**Danio rerio adh5 – S-(hydroxymethyl)glutathione dehydrogenase**

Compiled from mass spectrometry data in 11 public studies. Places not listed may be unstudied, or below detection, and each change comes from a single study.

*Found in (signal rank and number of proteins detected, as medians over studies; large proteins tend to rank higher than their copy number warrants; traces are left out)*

• larval trunk [rank 390 of 5700 (1 study)]
• atrium [rank 440 of 5300 (1 study)]
• ventricle [rank 450 of 5000 (1 study)]
• testis [rank 220 of 1100 (1 study)]
• sperm [rank 500 of 4700 (1 study)]
• embryo [rank 380 of 2700 (2 studies, 250 to 510)]
• gut [rank 220 of 480 (1 study)]
• eye [rank 620 of 2700 (1 study)]
• liver [rank 330 of 700 (1 study)]
• PAC2 cells [rank 1100 of 6400 (1 study)]
• heart atrium [rank 440 of 830 (1 study)]
• endothelial cells [rank 690 of 2000 (1 study)]